**gan Gigaxonin in Danio rerio [A0A2I4KBP1]**

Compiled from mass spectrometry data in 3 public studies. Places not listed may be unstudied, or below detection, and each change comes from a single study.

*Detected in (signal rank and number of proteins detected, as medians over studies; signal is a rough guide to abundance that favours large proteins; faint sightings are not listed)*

- embryo  #3500 of 7700 (1 study)
- sperm  #3200 of 4700 (1 study)
- PAC2 cells  #4200 of 6400 (1 study)